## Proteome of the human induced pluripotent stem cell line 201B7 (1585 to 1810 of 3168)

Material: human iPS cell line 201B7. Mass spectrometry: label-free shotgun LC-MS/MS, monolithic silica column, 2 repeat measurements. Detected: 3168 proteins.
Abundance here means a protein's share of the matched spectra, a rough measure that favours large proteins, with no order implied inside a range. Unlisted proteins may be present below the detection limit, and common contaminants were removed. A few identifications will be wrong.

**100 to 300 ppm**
- L-aminoadipate-semialdehyde dehydrogenase-phosphopantetheinyl transferase (AASDHPPT) [Q9NRN7]
- Protein AATF (AATF) [Q9NY61]
- sn-1-specific diacylglycerol lipase ABHD11 (ABHD11) [Q8NFV4]
- Acyl-coenzyme A thioesterase 13 (ACOT13) [Q9NPJ3]
- Arf-GAP domain and FG repeat-containing protein 1 (AGFG1) [P52594]
- Acylglycerol kinase, mitochondrial (AGK) [Q53H12]
- S-adenosylhomocysteine hydrolase-like protein 1 (AHCYL1) [O43865]
- Neuroblast differentiation-associated protein AHNAK (AHNAK) [Q09666]
- Aldehyde dehydrogenase family 16 member A1 (ALDH16A1) [Q8IZ83]
- Methylmalonate-semialdehyde/malonate-semialdehyde dehydrogenase [acylating], mitochondrial (ALDH6A1) [Q02252]
- Ankyrin-3 (ANK3) [Q12955]
- Ankyrin repeat domain-containing protein 17 (ANKRD17) [O75179]
- Annexin A11 (ANXA11) [P50995]
- AP-1 complex subunit mu-2 (AP1M2) [Q9Y6Q5]
- DNA dC->dU-editing enzyme APOBEC-3B (APOBEC3B) [Q9UH17]
- ADP-ribosylation factor-like protein 1 (ARL1) [P40616]
- Set1/Ash2 histone methyltransferase complex subunit ASH2 (ASH2L) [Q9UBL3]
- Aspartyl/asparaginyl beta-hydroxylase (ASPH) [Q12797]
- Atlastin-2 (ATL2) [Q8NHH9]
- Sodium/potassium-transporting ATPase subunit beta-1 (ATP1B1) [P05026]
- Sodium/potassium-transporting ATPase subunit beta-3 (ATP1B3) [P54709]
- V-type proton ATPase subunit E 1 (ATP6V1E1) [P36543]
- Basal cell adhesion molecule (BCAM) [P50895]
- Biliverdin reductase A (BLVRA) [P53004]
- Bromodomain-containing protein 4 (BRD4) [O60885]
- Bystin (BYSL) [Q13895]
- Macrophage-capping protein (CAPG) [P40121]
- Caspase-3 (CASP3) [P42574]
- PAT complex subunit CCDC47 (CCDC47) [Q96A33]
- Coiled-coil domain-containing protein 6 (CCDC6) [Q16204]
- G2/mitotic-specific cyclin-B1 (CCNB1) [P14635]
- Cyclin-dependent kinase 11A (CDK11A) [Q9UQ88]
- CDKN2AIP N-terminal-like protein (CDKN2AIPNL) [Q96HQ2]
- Centromere protein F (CENPF) [P49454]
- Chromosome alignment-maintaining phosphoprotein 1 (CHAMP1) [Q96JM3]
- MICOS complex subunit MIC19 (CHCHD3) [Q9NX63]
- Claudin-6 (CLDN6) [P56747]
- N-acylneuraminate cytidylyltransferase (CMAS) [Q8NFW8]
- Protein canopy homolog 3 (CNPY3) [Q9BT09]
- COP9 signalosome complex subunit 5 (COPS5) [Q92905]
- Cartilage-associated protein (CRTAP) [O75718]
- Cystatin-B (CSTB) [P04080]
- Cytochrome b5 type B (CYB5B) [O43169]
- Dolichyl-diphosphooligosaccharide--protein glycosyltransferase subunit DAD1 (DAD1) [P61803]
- DDB1- and CUL4-associated factor 13 (DCAF13) [Q9NV06]
- DCN1-like protein 1 (DCUN1D1) [Q96GG9]
- L-xylulose reductase (DCXR) [Q7Z4W1]
- Putative hydrolase DDAH2 (DDAH2) [O95865]
- Probable ATP-dependent RNA helicase DDX23 (DDX23) [Q9BUQ8]
- 7-dehydrocholesterol reductase (DHCR7) [Q9UBM7]
- ATP-dependent RNA helicase DHX30 (DHX30) [Q7L2E3]
- Putative ATP-dependent RNA helicase DHX57 (DHX57) [Q6P158]
- Diablo IAP-binding mitochondrial protein (DIABLO) [Q9NR28]
- DnaJ homolog subfamily A member 3, mitochondrial (DNAJA3) [Q96EY1]
- DnaJ homolog subfamily B member 6 (DNAJB6) [O75190]
- DnaJ homolog subfamily C member 11 (DNAJC11) [Q9NVH1]
- DnaJ homolog subfamily C member 9 (DNAJC9) [Q8WXX5]
- Zinc finger protein ubi-d4 (DPF2) [Q92785]
- Cytoplasmic dynein 1 light intermediate chain 2 (DYNC1LI2) [O43237]
- Dynein light chain 2, cytoplasmic (DYNLL2) [Q96FJ2]
- Probable rRNA-processing protein EBP2 (EBNA1BP2) [Q99848]
- Elongin-C (ELOC) [Q15369]
- ER membrane protein complex subunit 2 (EMC2) [Q15006]
- Histone acetyltransferase p300 (EP300) [Q09472]
- Epidermal growth factor receptor substrate 15-like 1 (EPS15L1) [Q9UBC2]
- ESF1 homolog (ESF1) [Q9H501]
- Exosome complex component RRP40 (EXOSC3) [Q9NQT5]
- Exosome complex component RRP45 (EXOSC9) [Q06265]
- Peptidyl-prolyl cis-trans isomerase FKBP2 (FKBP2) [P26885]
- Peptidyl-prolyl cis-trans isomerase FKBP5 (FKBP5) [Q13451]
- Protein flightless-1 homolog (FLII) [Q13045]
- Filamin-C (FLNC) [Q14315]
- Follistatin-related protein 1 (FSTL1) [Q12841]
- Glutaryl-CoA dehydrogenase, mitochondrial (GCDH) [Q92947]
- Glycine cleavage system H protein, mitochondrial (GCSH) [P23434]
- Gem-associated protein 4 (GEMIN4) [P57678]
- Gap junction alpha-1 protein (GJA1) [P17302]
- Guanine nucleotide-binding protein G(s) subunit alpha isoforms short (GNAS) [P63092]
- Golgin subfamily A member 2 (GOLGA2) [Q08379]
- Golgi reassembly-stacking protein 2 (GORASP2) [Q9H8Y8]
- Golgi pH regulator A (GPR89A) [B7ZAQ6]
- GRIP1-associated protein 1 (GRIPAP1) [Q4V328]
- Glutathione S-transferase omega-1 (GSTO1) [P78417]
- General transcription factor 3C polypeptide 3 (GTF3C3) [Q9Y5Q9]
- Holocytochrome c-type synthase (HCCS) [P53701]
- Histone deacetylase 1 (HDAC1) [Q13547]
- Beta-hexosaminidase subunit alpha (HEXA) [P06865]
- Heterochromatin protein 1-binding protein 3 (HP1BP3) [Q5SSJ5]
- Heat shock-related 70 kDa protein 2 (HSPA2) [P54652]
- Inverted formin-2 (INF2) [Q27J81]
- Importin-8 (IPO8) [O15397]
- Kinetochore-associated protein 1 (KNTC1) [P50748]
- Importin subunit alpha-5 (KPNA1) [P52294]
- LINE-1 retrotransposable element ORF1 protein (L1RE1) [Q9UN81]
- Laminin subunit beta-1 (LAMB1) [P07942]
- Lysosome-associated membrane glycoprotein 2 (LAMP2) [P13473]
- U6 snRNA-associated Sm-like protein LSm7 (LSM7) [Q9UK45]
- LRP chaperone MESD (MESD) [Q14696]
- Large ribosomal subunit protein uL1m (MRPL1) [Q9BYD6]
- Large ribosomal subunit protein uL10m (MRPL10) [Q7Z7H8]
- Large ribosomal subunit protein bL19m (MRPL19) [P49406]
- Large ribosomal subunit protein mL37 (MRPL37) [Q9BZE1]
- Large ribosomal subunit protein uL4m (MRPL4) [Q9BYD3]
- Large ribosomal subunit protein mL50 (MRPL50) [Q8N5N7]
- Metastasis-associated protein MTA1 (MTA1) [Q13330]
- Metastasis-associated protein MTA2 (MTA2) [O94776]
- Protein LYRIC (MTDH) [Q86UE4]
- Metaxin-1 (MTX1) [Q13505]
- Unconventional myosin-Ib (MYO1B) [O43795]
- N-acetylneuraminate-9-phosphate synthase (NANS) [Q9NR45]
- BOS complex subunit NCLN (NCLN) [Q969V3]
- NADH dehydrogenase [ubiquinone] 1 alpha subcomplex subunit 10, mitochondrial (NDUFA10) [O95299]
- NADH dehydrogenase [ubiquinone] 1 alpha subcomplex subunit 13 (NDUFA13) [Q9P0J0]
- Cytochrome c oxidase subunit NDUFA4 (NDUFA4) [O00483]
- NADH dehydrogenase [ubiquinone] 1 alpha subcomplex subunit 5 (NDUFA5) [Q16718]
- NADH dehydrogenase [ubiquinone] 1 alpha subcomplex subunit 8 (NDUFA8) [P51970]
- Acyl carrier protein, mitochondrial (NDUFAB1) [O14561]
- NADH dehydrogenase [ubiquinone] 1 alpha subcomplex assembly factor 2 (NDUFAF2) [Q8N183]
- NADH dehydrogenase [ubiquinone] 1 beta subcomplex subunit 10 (NDUFB10) [O96000]
- NADH dehydrogenase [ubiquinone] iron-sulfur protein 2, mitochondrial (NDUFS2) [O75306]
- 60S ribosome subunit biogenesis protein NIP7 homolog (NIP7) [Q9Y221]
- Notchless protein homolog 1 (NLE1) [Q9NVX2]
- Nucleolar protein 10 (NOL10) [Q9BSC4]
- Tudor-interacting repair regulator protein (NUDT16L1) [Q9BRJ7]
- Prolyl 3-hydroxylase 1 (P3H1) [Q32P28]
- Prolyl 4-hydroxylase subunit alpha-1 (P4HA1) [P13674]
- Serine/threonine-protein kinase PAK 1 (PAK1) [Q13153]
- Protein PALS2 (PALS2) [Q9NZW5]
- Poly(A)-specific ribonuclease PARN (PARN) [O95453]
- Protein polybromo-1 (PBRM1) [Q86U86]
- Propionyl-CoA carboxylase beta chain, mitochondrial (PCCB) [P05166]
- Profilin-2 (PFN2) [P35080]
- Serine/threonine-protein phosphatase PGAM5, mitochondrial (PGAM5) [Q96HS1]
- PHD finger-like domain-containing protein 5A (PHF5A) [Q7RTV0]
- 14 kDa phosphohistidine phosphatase (PHPT1) [Q9NRX4]
- GPI-anchor transamidase component PIGS (PIGS) [Q96S52]
- Bifunctional polynucleotide phosphatase/kinase (PNKP) [Q96T60]
- Polyribonucleotide nucleotidyltransferase 1, mitochondrial (PNPT1) [Q8TCS8]
- DNA-directed RNA polymerase II subunit RPB4 (POLR2D) [O15514]
- DNA-directed RNA polymerases I, II, and III subunit RPABC3 (POLR2H) [P52434]
- Peptidyl-prolyl cis-trans isomerase E (PPIE) [Q9UNP9]
- Peptidyl-prolyl cis-trans isomerase-like 3 (PPIL3) [Q9H2H8]
- Protein phosphatase 1 regulatory subunit 14B (PPP1R14B) [Q96C90]
- Nuclear inhibitor of protein phosphatase 1 (PPP1R8) [Q12972]
- Serine/threonine-protein phosphatase 2A 56 kDa regulatory subunit epsilon isoform (PPP2R5E) [Q16537]
- Pre-mRNA-splicing factor 38A (PRPF38A) [Q8NAV1]
- Ribose-phosphate pyrophosphokinase 2 (PRPS2) [P11908]
- Protein PRRC2C (PRRC2C) [Q9Y520]
- 26S proteasome non-ATPase regulatory subunit 5 (PSMD5) [Q16401]
- Inactive tyrosine-protein kinase 7 (PTK7) [Q13308]
- Tyrosine-protein phosphatase non-receptor type 12 (PTPN12) [Q05209]
- Peptidyl-tRNA hydrolase 2, mitochondrial (PTRH2) [Q9Y3E5]
- Pseudouridylate synthase 1 homolog (PUS1) [Q9Y606]
- Periodic tryptophan protein 1 homolog (PWP1) [Q13610]
- KH domain-containing RNA-binding protein QKI (QKI) [Q96PU8]
- Ankycorbin (RAI14) [Q9P0K7]
- Ras-related protein Ral-A (RALA) [P11233]
- RNA-binding protein 12B (RBM12B) [Q8IXT5]
- RNA-binding protein 26 (RBM26) [Q5T8P6]
- RNA-binding protein 27 (RBM27) [Q9P2N5]
- Replication factor C subunit 1 (RFC1) [P35251]
- Ribonuclease inhibitor (RNH1) [P13489]
- RNA-binding protein with serine-rich domain 1 (RNPS1) [Q15287]
- Ribosome production factor 2 homolog (RPF2) [Q9H7B2]
- Large ribosomal subunit protein eL19 (RPL19) [P84098]
- Small ribosomal subunit protein uS14 (RPS29) [P62273]
- Ras-related protein R-Ras2 (RRAS2) [P62070]
- Remodeling and spacing factor 1 (RSF1) [Q96T23]
- Protein S100-A13 (S100A13) [Q99584]
- Sorting and assembly machinery component 50 homolog (SAMM50) [Q9Y512]
- Protein SDA1 homolog (SDAD1) [Q9NVU7]
- Protein transport protein Sec23A (SEC23A) [Q15436]
- Protein transport protein Sec24C (SEC24C) [P53992]
- Protein transport protein Sec61 subunit beta (SEC61B) [P60468]
- Translocation protein SEC63 homolog (SEC63) [Q9UGP8]
- SH3 and PX domain-containing protein 2B (SH3PXD2B) [A1X283]
- SWI/SNF-related matrix-associated actin-dependent regulator of chromatin subfamily A containing DEAD/H box 1 (SMARCAD1) [Q9H4L7]
- Survival of motor neuron-related-splicing factor 30 (SMNDC1) [O75940]
- U1 small nuclear ribonucleoprotein A (SNRPA) [P09012]
- Small nuclear ribonucleoprotein F (SNRPF) [P62306]
- Sorting nexin-6 (SNX6) [Q9UNH7]
- Sperm-associated antigen 7 (SPAG7) [O75391]
- Kinetochore protein Spc24 (SPC24) [Q8NBT2]
- Serine palmitoyltransferase 1 (SPTLC1) [O15269]
- Signal recognition particle receptor subunit alpha (SRPRA) [P08240]
- Signal recognition particle receptor subunit beta (SRPRB) [Q9Y5M8]
- Serine/arginine-rich splicing factor 11 (SRSF11) [Q05519]
- Putative protein FAM10A4 (ST13P4) [Q8IZP2]
- Dolichyl-diphosphooligosaccharide--protein glycosyltransferase subunit STT3B (STT3B) [Q8TCJ2]
- Syntaxin-7 (STX7) [O15400]
- Syntaxin-8 (STX8) [Q9UNK0]
- Small ubiquitin-related modifier 1 (SUMO1) [P63165]
- F-box-like/WD repeat-containing protein TBL1XR1 (TBL1XR1) [Q9BZK7]
- Transcription factor A, mitochondrial (TFAM) [Q00059]
- Alpha-globin transcription factor CP2 (TFCP2) [Q12800]
- Protein TFG (TFG) [Q92734]
- THO complex subunit 6 (THOC6) [Q86W42]
- Protein timeless homolog (TIMELESS) [Q9UNS1]
- Mitochondrial import inner membrane translocase subunit Tim13 (TIMM13) [Q9Y5L4]
- Transmembrane protein 43 (TMEM43) [Q9BTV4]
- Transportin-2 (TNPO2) [O14787]
- Target of Myb1 membrane trafficking protein (TOM1) [O60784]
- Mitochondrial import receptor subunit TOM7 homolog (TOMM7) [Q9P0U1]
- Tumor protein p53-inducible protein 11 (TP53I11) [O14683]
- Transformer-2 protein homolog alpha (TRA2A) [Q13595]
- tRNA (guanine(26)-N(2))-dimethyltransferase (TRMT1) [Q9NXH9]
- Multifunctional methyltransferase subunit TRM112-like protein (TRMT112) [Q9UI30]
- Tubulin alpha-1C chain (TUBA1C) [Q9BQE3]
- Tubulin alpha-4A chain (TUBA4A) [P68366]
- Ubiquilin-4 (UBQLN4) [Q9NRR5]
- UBX domain-containing protein 1 (UBXN1) [Q04323]
- Ubiquitin carboxyl-terminal hydrolase isozyme L5 (UCHL5) [Q9Y5K5]
- Uridine 5'-monophosphate synthase (UMPS) [P11172]
- U3 small nucleolar RNA-associated protein 18 homolog (UTP18) [Q9Y5J1]
- Something about silencing protein 10 (UTP3) [Q9NQZ2]
- U3 small nucleolar RNA-associated protein 4 homolog (UTP4) [Q969X6]
- Vesicle-associated membrane protein-associated protein A (VAPA) [Q9P0L0]
- Vacuolar protein sorting-associated protein 26A (VPS26A) [O75436]
- Visinin-like protein 1 (VSNL1) [P62760]
- WASH complex subunit 4 (WASHC4) [Q2M389]
- WW domain-binding protein 11 (WBP11) [Q9Y2W2]
- Transcriptional coactivator YAP1 (YAP1) [P46937]
- Zinc finger CCCH domain-containing protein 14 (ZC3H14) [Q6PJT7]
- Zinc finger CCHC domain-containing protein 3 (ZCCHC3) [Q9NUD5]
- Zinc finger protein 462 (ZNF462) [Q96JM2]
- Zinc finger Ran-binding domain-containing protein 2 (ZRANB2) [O95218]